## Helicobacter pylori purU, Formyltetrahydrofolate deformylase

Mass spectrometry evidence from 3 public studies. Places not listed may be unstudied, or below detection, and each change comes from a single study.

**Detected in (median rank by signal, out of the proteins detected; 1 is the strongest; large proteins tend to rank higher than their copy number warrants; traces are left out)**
* cultured cells — rank 710 of 1100 (3 studies, 640 to 1300)

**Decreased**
* trypsin shaving vs no trypsin, 10 min, unfixed cells — shaving supernatant of live Helicobacter pylori strain J99 cells — 2.1× (n=4)
* trypsin shaving vs no trypsin, 20 min, unfixed cells — shaving supernatant of live Helicobacter pylori strain J99 cells — 2× (n=4)